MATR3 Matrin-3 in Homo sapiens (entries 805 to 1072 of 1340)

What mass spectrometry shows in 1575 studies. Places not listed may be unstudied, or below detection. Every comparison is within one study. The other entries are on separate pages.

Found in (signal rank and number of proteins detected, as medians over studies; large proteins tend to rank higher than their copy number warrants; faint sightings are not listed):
subcutaneous adipose tissue  rank 1000 of 3900 (3 studies, 920 to 1200)
visceral adipose tissue  rank 790 of 2400 (2 studies)
colon submucosa/wall  rank 900 of 3000 (1 study)
heart  rank 860 of 2800 (5 studies, 330 to 1400)
intestinal organoid monolayers (Homo sapiens with microbial community)  rank 1300 of 6300 (1 study)
3D bone model  rank 960 of 3300 (1 study)
primary hepatocytes  rank 1200 of 5400 (2 studies, 930 to 1500)
ileal surface epithelium  rank 550 of 1100 (1 study)
placenta  rank 760 of 2100 (2 studies, 730 to 800)
muscle-tendon tissue  rank 930 of 3000 (1 study)
PANC-1 and stellate cell co-culture  rank 800 of 2200 (1 study)
skin dermal-epidermal junction  rank 530 of 920 (1 study)
carotid atherosclerotic plaque  rank 960 of 3000 (2 studies, 820 to 1100)
endometrial stromal cells  rank 620 of 1300 (1 study)
terminal ileum  rank 690 of 1500 (1 study)
olfactory mucosa  rank 1000 of 3300 (1 study)
interventricular septum  rank 1300 of 5400 (1 study)
gingival crevicular fluid (Homo sapiens with microbial community)  rank 900 of 2500 (1 study)
medulla oblongata  rank 980 of 2900 (1 study)
CaOV3 cells  rank 1300 of 5000 (1 study)
dorsolateral prefrontal cortex  rank 980 of 2800 (1 study)
coronary artery  rank 550 of 880 (1 study)
MKN45 cells  rank 920 of 2400 (1 study)
heart left ventricle  rank 1000 of 3100 (5 studies, 480 to 1700)
HFE145 cells  rank 920 of 2400 (1 study)
liver microtissues  rank 690 of 1300 (1 study)
thyroid  rank 850 of 1900 (3 studies, 290 to 940)
neutrophils  rank 1100 of 3100 (4 studies, 730 to 1200)
bronchoalveolar lavage fluid  rank 1300 of 4600 (1 study)
pancreatic tumor stroma  rank 850 of 1900 (1 study)
femoral artery  rank 1200 of 3600 (1 study)
mammary xenograft tumor (Homo sapiens with Mus musculus)  rank 1800 of 8100 (1 study)
HepaRG cells  rank 940 of 2300 (2 studies, 310 to 1600)
right atrial appendage  rank 1200 of 3900 (1 study)
HCC1937 cells  rank 1300 of 4100 (1 study)
skeletal muscle  rank 1100 of 2800 (10 studies, middle half 930 to 1300)
meninges  rank 1100 of 3100 (1 study)
hepatocyte-like cells  rank 1200 of 3300 (1 study)
seminal vesicle  rank 880 of 1800 (1 study)
upper respiratory tract swabs (Homo sapiens with Severe acute respiratory syndrome coronavirus 2)  rank 720 of 1200 (1 study)
sputum  rank 1100 of 2600 (1 study)
hepatocyte spheroids  rank 1200 of 3200 (3 studies, 590 to 1200)
premotor cortex  rank 1300 of 3700 (1 study)
duodenum  rank 800 of 1300 (2 studies, 790 to 800)
amnion  rank 1000 of 2100 (1 study)
HMEC-1 cells  rank 1300 of 3300 (1 study)
HFF cells infected with parasites (Toxoplasma gondii with Homo sapiens)  rank 1400 of 4000 (1 study)
hTERT-BJ-5ta fibroblasts  rank 1100 of 2300 (1 study)
infrarenal aorta  rank 1100 of 2300 (1 study)
brainstem  rank 1500 of 4000 (1 study)
myocardium  rank 1300 of 2800 (1 study)
skeletal muscle fibers  rank 1100 of 2300 (4 studies, 970 to 1500)
substantia nigra  rank 1700 of 5000 (2 studies, 1600 to 1800)
gastric tumor tissue immune cells  rank 970 of 1600 (1 study)
type 2 skeletal muscle fibers  rank 1100 of 1900 (1 study)
alveoli  rank 940 of 1400 (1 study)
thrombus  rank 1200 of 2300 (1 study)
NUGC-4 cells  rank 1200 of 2300 (1 study)
anus  rank 1300 of 2600 (1 study)
soleus muscle  rank 1800 of 4700 (2 studies, 1300 to 2200)
type 1 skeletal muscle fibers  rank 1200 of 1900 (1 study)
trigeminal ganglion  rank 1300 of 2300 (1 study)
germinal vesicle oocytes  rank 2200 of 6000 (1 study)
stratum corneum  rank 1800 of 3500 (1 study)
appendix  rank 1400 of 2000 (1 study)
tumor interstitial fluid  rank 1500 of 2200 (1 study)
uterine fluid  rank 1600 of 2400 (1 study)
sperm  rank 2600 of 6300 (2 studies, 1800 to 3400)
aortic valve  rank 2200 of 3800 (1 study)
2-cell embryo  rank 3300 of 6100 (1 study)

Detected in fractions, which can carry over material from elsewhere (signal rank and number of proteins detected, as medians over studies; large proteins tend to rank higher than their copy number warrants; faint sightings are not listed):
rhabdomyosarcoma cells, membranes  rank 14 of 4500 (1 study)
RPE1 cells, chromatin  rank 20 of 4600 (1 study)
Jurkat cells, nucleus  rank 13 of 1900 (1 study)
naive pluripotent stem cells, chromatin  rank 29 of 5600 (1 study)
fetal cortex cerebroids, soluble ECM fraction  rank 21 of 2800 (1 study)
U2OS cells, microtubule-enriched residue  rank 23 of 2800 (1 study)
REH cells, nucleus  rank 18 of 1400 (1 study)
KBM-7 cells, chromatin  rank 28 of 3200 (1 study)
HEK293 cells, Sarkosyl-soluble fraction  rank 29 of 3300 (1 study)
kidney organoids, extracellular matrix  rank 36 of 3500 (1 study)
HEK293 cells, chromatin  rank 41 of 4500 (1 study)
U2OS cells, chromatin  rank 42 of 3600 (2 studies, 39 to 44)
HAP1 cells, nucleus  rank 35 of 2400 (1 study)
HEK293F cells, nucleus  rank 52 of 5100 (1 study)
KU812 cells, RNA-binding proteome  rank 37 of 1400 (1 study)
foreskin fibroblasts, nucleus  rank 67 of 4500 (1 study)
HCT116 cells, nucleus  rank 58 of 3100 (4 studies, 21 to 91)
fibroblasts, nucleus (Homo sapiens with Murine respirovirus)  rank 88 of 6600 (1 study)
iPSC-derived cortical neurons, insoluble fraction  rank 63 of 3200 (1 study)
PNT2 cells, membranes  rank 61 of 3000 (1 study)
cerebral cortex, sarkosyl-insoluble fraction  rank 48 of 1800 (1 study)
fibroblasts, nucleus  rank 92 of 6600 (1 study)
Huh7 cells, nucleus  rank 77 of 4200 (1 study)
NCI-H358 cells in decellularized lung scaffold, extracellular matrix extract (Homo sapiens with Rattus norvegicus)  rank 69 of 3000 (1 study)
SU-DHL-5 cells, chromatin  rank 75 of 3400 (1 study)
SK-BR-3 cells, membranes  rank 65 of 2500 (1 study)
H1299 cells, nuclear inclusions  rank 78 of 3300 (1 study)
K562 cells, NP-40-soluble fraction  rank 100 of 5400 (1 study)
coronary artery endothelial cells, nucleus  rank 48 of 1200 (1 study)
U2OS cells, nucleus  rank 69 of 2300 (2 studies, 62 to 76)
BEAS-2B cells, nucleus  rank 93 of 3600 (1 study)
glioblastoma cells, mitochondria-associated membranes  rank 150 of 7500 (1 study)
MDA-MB-231 cells, nucleus  rank 120 of 4600 (1 study)
U2OS cells, SDS-insoluble fraction  rank 59 of 1000 (1 study)
keratinocytes, integrin adhesion complexes  rank 75 of 1500 (1 study)
HEK293T cells, polyG inclusions  rank 47 of 520 (1 study)
engineered vascular tissue, ECM-enriched extract (guanidine)  rank 190 of 7800 (1 study)
pancreatic cancer cell lines, nucleus  rank 110 of 2800 (1 study)
HD-MB03 cells, nucleus  rank 100 of 2200 (1 study)
NCCIT cells, membranes  rank 130 of 3400 (1 study)
kidney organoids, cellular fraction  rank 150 of 4100 (1 study)
IMR-90 cells, insoluble fraction  rank 220 of 7300 (1 study)
NCI-H358 tumoroids, extracellular matrix extract  rank 130 of 2500 (1 study)
fetal cortex cerebroids, insoluble extracellular matrix fraction  rank 140 of 2500 (1 study)
brain microvessels, microvessels  rank 110 of 1600 (1 study)
HEK293T cells, FUS droplets  rank 130 of 2400 (1 study)
HEK293 cells, polysome fractions 11-20  rank 130 of 2300 (1 study)
cerebral cortex, microvessels  rank 220 of 6100 (1 study)
stomach, ultrafiltrate below 10 kDa  rank 120 of 1700 (1 study)
MIA PaCa-2 cells, membranes  rank 140 of 2300 (1 study)
HEK293T cells, microsomes  rank 230 of 6400 (1 study)
HEK293 cells, nucleoplasm  rank 180 of 3700 (2 studies, 39 to 310)
iPSC-derived motor neurons, synaptosomes  rank 170 of 3300 (1 study)
MOLM-13 cells, mitochondria  rank 140 of 2100 (1 study)
HEK293 cells, polysome fractions 9-10  rank 170 of 2900 (1 study)
AMO-1 cells, cell surface  rank 160 of 2600 (3 studies, 150 to 160)
BLaER1 cells, chromatin  rank 230 of 4800 (1 study)
brain, sarkosyl-insoluble fraction  rank 170 of 2500 (1 study)
breast cancer bone metastatic cells, Dact1 condensates  rank 110 of 1100 (1 study)
frontal cortex, sarkosyl-insoluble fraction  rank 130 of 1400 (2 studies, 61 to 200)
RPE1 cells, DNA-protein cross-links  rank 170 of 2200 (1 study)
RS4;11 cells, cell surface  rank 190 of 2600 (1 study)
BV-173 cells, cell surface  rank 190 of 2500 (1 study)
MIHA cells, extracellular vesicles  rank 160 of 1800 (1 study)
angular gyrus, sarkosyl-insoluble fraction  rank 340 of 7500 (1 study)
A549 cells, nucleus  rank 150 of 1500 (1 study)
virions (Zaire ebolavirus with Homo sapiens)  rank 240 of 3300 (1 study)
ARH-77 cells, cell surface  rank 210 of 2500 (1 study)
N/TERT keratinocytes, cell surface  rank 240 of 2800 (1 study)
cerebral cortex, insoluble fraction  rank 150 of 1200 (1 study)
MM.1S cells, cell surface  rank 240 of 2900 (1 study)
kidney tubulointerstitium, extracellular matrix-enriched fraction  rank 180 of 1500 (1 study)
HEK293 cells, exported nanoparticle-condensate complexes  rank 230 of 2500 (1 study)
MRC-5 cells, membranes  rank 250 of 2800 (1 study)
BEL-1 cells, cell surface  rank 230 of 2300 (1 study)
HL-60 cells, nucleus  rank 200 of 1600 (2 studies, 29 to 360)
LS1034 cells, culture medium  rank 370 of 5700 (1 study)
KOPN-8 cells, cell surface  rank 230 of 2100 (1 study)
myoblasts, membranes  rank 280 of 3000 (1 study)
OMM2.5 cells, extracellular vesicles  rank 210 of 1600 (1 study)
16HBE14o- cells, microvesicles  rank 320 of 3800 (1 study)
KE-37 cells, centrosomes  rank 290 of 3000 (1 study)
colorectal cancer cell lines, culture medium  rank 350 of 4100 (1 study)
L363 cells, cell surface  rank 300 of 3000 (1 study)
H69AR cells, membranes  rank 160 of 830 (1 study)
fetal cortex cerebroids, cellular CHAPS-soluble fraction  rank 290 of 2700 (1 study)
KG-1a cells, SMA-resistant membranes  rank 290 of 2700 (1 study)
MDA-MB-231 cells, extracellular vesicles  rank 270 of 2000 (1 study)
Jurkat cells, SMA-resistant membranes  rank 230 of 1500 (1 study)
HL-60 cells, SMA-resistant membranes  rank 220 of 1400 (1 study)
lung cancer cell lines, culture medium  rank 390 of 4100 (1 study)
retina, extracellular vesicles  rank 220 of 1300 (1 study)
Caco-2 cells, membranes  rank 310 of 2600 (1 study)
HCT116 cells, membranes  rank 350 of 3100 (2 studies, 190 to 510)
REH cells, cell surface  rank 300 of 2300 (1 study)
HEK293 cells, nucleus  rank 220 of 1200 (1 study)
pancreatic cancer cell lines, culture medium  rank 420 of 4100 (1 study)
EBV B lymphoblastoid cells, cell surface  rank 340 of 2700 (1 study)
RPMI 8226 cells, cell surface  rank 350 of 2900 (2 studies, 290 to 410)
iPSC-derived cardiac fibroblast matrix, decellularized extracellular matrix  rank 500 of 5700 (1 study)
SH-SY5Y cells, cell surface  rank 320 of 2300 (1 study)
K562 cells, lysosomal insoluble fraction  rank 390 of 3600 (1 study)
angular gyrus, Sarkosyl-soluble fraction  rank 430 of 4000 (1 study)
HCT116 cells, cytoplasm  rank 400 of 3200 (1 study)
retina, lysis buffer extract  rank 470 of 4400 (1 study)
MDS-L cells, nucleus  rank 350 of 2400 (1 study)
SEM cells, cell surface  rank 360 of 2400 (1 study)
primary NK cells, extracellular vesicles  rank 310 of 1700 (1 study)
HEK293T cells, extracellular vesicles  rank 350 of 2100 (3 studies, 340 to 730)
SUP-B15 cells, cell surface  rank 380 of 2300 (1 study)
prefrontal cortex, extracellular vesicles  rank 230 of 820 (1 study)
NGP cells, plasma membrane  rank 590 of 5500 (1 study)
Caco-2 cells, extracellular vesicles  rank 340 of 1700 (1 study)
cancer-associated fibroblasts, culture medium  rank 540 of 4100 (1 study)
retina, RIPA buffer extract  rank 570 of 4600 (1 study)
TOM-1 cells, cell surface  rank 410 of 2300 (1 study)
RPE-1 cells, cell-derived extracellular matrix  rank 300 of 1200 (1 study)
MCF7 cells, nucleus  rank 280 of 980 (1 study)
PC-3 cells, membranes  rank 610 of 4600 (1 study)
HEK293F cells, sucrose cushion pellet  rank 410 of 2000 (1 study)
dermal fibroblasts, extracellular matrix  rank 340 of 1400 (1 study)
substantia nigra pars compacta, neuromelanin granules  rank 320 of 1200 (1 study)
LAPC-4 cells, extracellular vesicles  rank 720 of 5600 (1 study)
pancreatic cancer stem cells, culture medium  rank 360 of 1400 (1 study)
HCT116 cells, culture medium  rank 490 of 2500 (1 study)
engineered vascular tissue, soluble extract  rank 890 of 8100 (1 study)
K562 cells, lysosomes  rank 610 of 3700 (1 study)
liver, low-speed pellet  rank 600 of 3600 (1 study)
adipocytes, mitochondria  rank 450 of 2000 (1 study)
JEG-3 cells, extracellular vesicles (Homo sapiens with Zika virus)  rank 410 of 1600 (1 study)
induced pluripotent stem cells, culture medium  rank 400 of 1600 (1 study)
KM12L4a cells, culture medium  rank 540 of 2700 (1 study)
COLO 205 cells, extracellular vesicles  rank 470 of 2100 (1 study)
breast cancer cell lines, culture medium  rank 400 of 1500 (1 study)
Jurkat cells, extracellular vesicles  rank 660 of 4100 (2 studies, 490 to 840)
MIA PaCa-2 cells, culture medium  rank 530 of 2600 (2 studies, 420 to 640)
trophectoderm stem cells, nanovesicles  rank 480 of 2100 (1 study)
SiHa cells, cytoplasm  rank 500 of 2200 (1 study)
U937 cells, culture medium  rank 500 of 2100 (1 study)
C-33 A cells, cytoplasm  rank 520 of 2300 (1 study)
SH-SY5Y cells, extracellular neuromelanin-like granules  rank 480 of 1900 (1 study)
HEK293 cells, soluble fraction  rank 720 of 4300 (1 study)
Huh7 cells, culture medium  rank 420 of 1400 (1 study)
JEG-3 cells, extracellular vesicles  rank 460 of 1600 (1 study)
fibroblasts, organelles  rank 930 of 6700 (1 study)
pancreatic cancer cell lines, cell surface  rank 680 of 3600 (1 study)
iPSC-derived astrocytes, extracellular vesicles (Homo sapiens with JC polyomavirus)  rank 690 of 3600 (1 study)
NLF cells, plasma membrane  rank 760 of 4300 (1 study)
Caco-2 cells, culture medium  rank 510 of 2000 (1 study)
Man-13 embryonic stem cells, culture medium  rank 550 of 2300 (1 study)
metastatic melanoma tissue, extracellular vesicles  rank 900 of 6000 (1 study)
MEG-01 cells, secretome  rank 560 of 2300 (1 study)
fibroblasts, mitochondria  rank 570 of 2300 (1 study)
16HBE14o- cells, microvesicles (Homo sapiens with Mycobacteroides abscessus)  rank 800 of 4500 (1 study)
hippocampus, RIPA buffer extract  rank 770 of 4200 (1 study)
HS-5 cells, culture medium  rank 530 of 1900 (1 study)
SK-N-BE(2)-C cells, plasma membrane  rank 860 of 4900 (1 study)
LNCaP cells, extracellular vesicles  rank 760 of 3800 (1 study)
retinal pigment epithelium, mitochondria-enriched fraction  rank 810 of 4100 (1 study)
HBEC34-KT cells, culture medium  rank 900 of 5000 (1 study)
PANC-1 cells, culture medium  rank 700 of 2800 (1 study)
HCT116 cells, mitochondria  rank 690 of 2700 (1 study)
HEK293 cells, mitochondria  rank 770 of 3400 (5 studies, 390 to 1100)
SH-SY5Y cells, plasma membrane  rank 910 of 4600 (1 study)
hippocampus, lysis buffer extract  rank 880 of 4300 (1 study)
MDA-MB-231 cells, culture medium  rank 700 of 2700 (1 study)
virions (Human betaherpesvirus 5 with Homo sapiens)  rank 720 of 2800 (1 study)
MDA-MB-468 cells, culture medium  rank 700 of 2400 (1 study)
HIPEC cells, extracellular vesicles (Homo sapiens with Human betaherpesvirus 5)  rank 680 of 2300 (1 study)
HEK293 cells, culture medium  rank 740 of 2500 (1 study)
HEK293F cells, microsomes  rank 880 of 3500 (1 study)
HNSCC cell lines, culture medium  rank 830 of 3000 (1 study)
brain microvascular endothelial cells, extracellular vesicles  rank 820 of 2900 (1 study)
fibroblasts, organelles (Homo sapiens with Murine respirovirus)  rank 1300 of 6700 (1 study)
HEK293F cells, cytosol  rank 850 of 2900 (1 study)
bronchial epithelial cells, mucus  rank 1100 of 4000 (1 study)
nasal epithelial cells, mucus  rank 1200 of 4000 (1 study)
neuroblastoma xenograft, plasma membrane  rank 1300 of 4500 (1 study)
A549 cells, early endosomes (Homo sapiens with Influenza A virus)  rank 1600 of 7400 (1 study)
SW480 cells, culture medium  rank 1400 of 5100 (1 study)
IMR-90 cells, soluble fraction  rank 1600 of 7100 (1 study)
IMR-5 cells, plasma membrane  rank 1300 of 4500 (1 study)
NBL-S cells, plasma membrane  rank 1400 of 4800 (1 study)
A549 cells, late endosomes (Homo sapiens with Influenza A virus)  rank 1700 of 7200 (1 study)
Huh7 cells, cytoplasm  rank 1600 of 5700 (1 study)

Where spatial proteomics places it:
nucleus  U2OS cells, NCI-H1568 cells, NCI-H1975 cells, NCI-H2009 cells, NCI-H727 cells, MRC-5 cells, fibroblasts, liver, HEK293 cells, THP-1 cells, iNeurons, HCT116 cells

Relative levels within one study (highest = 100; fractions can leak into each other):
fractions of HEK293 cells: whole 100, crude membranes 70, cytosol 56, plasma membrane 9
HEL92.1.7 cells 100, RS4;11 cells 81, OCI-AML2 cells 81, SET-2 cells 79, down to HL-60 cells 45
embryonic stem cells 100, 2102Ep cells 68, foreskin fibroblasts 46
cerebral cortex 100, striatum 48, cerebellar cortex 47, medial ganglionic eminence 45, down to spinal cord 25
induced pluripotent stem cells 100, iPSC-derived endothelial cells 26, HUVEC 21
fractions of trophectoderm stem cells: whole 100, nanovesicles 56
stromal vascular fraction 100, white adipose tissue 57, adipocytes 43
MIA PaCa-2 cells 100, AsPC-1 cells 73, SW1990 cells 70, HPAC cells 68, down to PANC-1 cells 42
PANC-1 cells 100, PANC-1 and stellate cell co-culture 80, pancreatic stellate cells 4
PANC-1 cells 100, PANC-1 and stellate cell co-culture 88, pancreatic stellate cells 7
fractions of neural stem cells: nucleus 100, whole 28, cytosol 23
T47D cells mitochondria 100, MDA-MB-231 cells mitochondria 14, MCF-12F cells mitochondria 3